Title: Saccharomyces cerevisiae Large ribosomal subunit protein eL33B (RPL33B) [P41056]

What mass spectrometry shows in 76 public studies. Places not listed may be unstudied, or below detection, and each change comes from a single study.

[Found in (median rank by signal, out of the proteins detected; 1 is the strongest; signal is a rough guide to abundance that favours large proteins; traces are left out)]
  cultured cells; rank 500 of 3000 (64 studies, middle half 230 to 800)
  colonies; rank 530 of 2500 (1 study)

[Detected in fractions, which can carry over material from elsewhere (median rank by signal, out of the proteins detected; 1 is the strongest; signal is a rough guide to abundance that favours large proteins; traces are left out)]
  cultured cells, 78,000 g pellet; rank 88 of 2800 (1 study)
  cultured cells, 24,000 g pellet; rank 100 of 3400 (1 study)
  cultured cells, 12,000 g pellet; rank 130 of 3600 (1 study)
  cultured cells, cytosol; rank 140 of 2600 (1 study)
  cultured cells, 1,000 g pellet; rank 180 of 3900 (1 study)
  cultured cells, 6,000 g pellet; rank 200 of 4000 (1 study)
  cultured cells, 3,000 g pellet; rank 230 of 3900 (1 study)
  cultured cells, polysome fraction F4; rank 110 of 810 (1 study)
  cultured cells, mitochondria; rank 250 of 3300 (2 studies, 250 to 260)
  cultured cells, monosome fraction F1; rank 140 of 1000 (1 study)
  cultured cells, polysome fraction F3; rank 140 of 840 (1 study)
  cultured cells, heavy polysome fraction F5; rank 120 of 680 (1 study)
  cultured cells, polysome fraction F2 (disomes); rank 160 of 920 (1 study)
  cultured cells, insoluble fraction; rank 350 of 3000 (2 studies, 340 to 350)
  cultured cells, soluble fraction; rank 380 of 2700 (3 studies, 300 to 440)
  cultured cells, nucleus; rank 790 of 3400 (1 study)

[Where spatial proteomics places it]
  ribosome; yeast cells

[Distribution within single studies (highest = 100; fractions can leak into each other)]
  fractions of cultured cells: 78,000 g pellet 100, 24,000 g pellet 36, cytosol 27, 12,000 g pellet 21, down to 6,000 g pellet 14

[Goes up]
  sucrose gradient fractions of formaldehyde-crosslinked cytoplasmic extracts from Saccharomyces cerevisiae BY4741 cells; 0.45 mM H2O2 (15 min) vs untreated, monosome fraction: 4.2× (n=4)
  sucrose gradient fractions of formaldehyde-crosslinked cytoplasmic extracts from Saccharomyces cerevisiae BY4741 cells; 10 mM 3-AT (15 min) vs untreated, monosome fraction: 4.4× (n=4)
  Saccharomyces cerevisiae cells; 2 h recovery vs YPE growth, wild type: 1.6× (n=3)
  Saccharomyces cerevisiae BY4741 cells grown in YPD; tif51A-3 eIF5A mutant vs wild-type, both at 25°C: 2.7× (n=3)

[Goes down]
  wild-type Saccharomyces cerevisiae cells grown in SCD medium; tunicamycin (4 h) vs untreated: 2.2× (n=4)
  wild-type Saccharomyces cerevisiae cells grown in SCD medium; tunicamycin (4 h) vs untreated, in rpn4 deletion cells: 1.8× (n=4)
  Saccharomyces cerevisiae chemostat cultures at dilution rate 0.2 per hour; nitrogen limitation (C/N 30) vs carbon limitation: 2.2× (n=2)
  Saccharomyces cerevisiae chemostat cultures at dilution rate 0.2 per hour; nitrogen limitation (C/N 50) vs carbon limitation: 2.1× (n=2)
  Saccharomyces cerevisiae cells; 42 °C for 60 min vs 25 °C, Hsf1-depleted Msn2/4-deleted cells: 2.1× (n=3)
  Saccharomyces cerevisiae cells; 37 °C for 60 min vs 25 °C, Hsf1-depleted Msn2/4-deleted cells: 1.6× (n=3)
  Saccharomyces cerevisiae cells; Hsf1 depletion with Msn2/Msn4 deletion vs wild type, at 37 °C for 60 min: 1.8× (n=3)
  diploid SK1 budding yeast cells; 10 h vs 0 h in sporulation medium: 1.6× (n=3)
  Saccharomyces cerevisiae BY4741 yeast cells; spe1 deletion vs wild type, both under 6 h nitrogen starvation: 2.4× (n=4)
  whole-cell homogenate of Saccharomyces cerevisiae (strain SSY122) cells grown in SCD medium; 8 mM DTT (2 h) vs untreated: 1.5× (n=3)
  whole-cell homogenate of Saccharomyces cerevisiae (strain SSY122) cells grown in SCD medium; 2 ug/ml tunicamycin (3 h) vs untreated: 1.7× (n=3)
  Saccharomyces cerevisiae cells; ethanol vs glucose as carbon source, wild type: 1.5× (n=4)

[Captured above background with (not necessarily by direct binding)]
  FTP affinity purifications from Saccharomyces cerevisiae cells; wild-type uS5-FTP pull-down vs FTP alone: quantified only in uS5 wild type (n=4)
  anti-c-Myc pull-downs from Saccharomyces cerevisiae cells treated with cycloheximide; Stm1 pull-down vs GFP control pull-down: 26× (n=3)
  anti-c-Myc pull-downs from Saccharomyces cerevisiae cells treated with cycloheximide; Stm1 deltaIDR pull-down vs GFP control pull-down: 22× (n=3)
  TAP pull-downs from Saccharomyces cerevisiae BY4741 cells grown in YPD; Prp43-TAP pull-down vs untagged control pull-down: 4.3× (n=4)
  anti-GFP pull-downs from Saccharomyces cerevisiae cells expressing GFP, induced with galactose for 5 h; GFP-Mrp17 pull-down vs GFP alone: quantified only in GFP-Mrp17 (n=4)
  anti-FLAG pull-downs from lysed mitochondria of Saccharomyces cerevisiae; Phb2-FLAG pull-down vs untagged wild-type control, LDS elution: quantified only in Phb2-FLAG (n=3)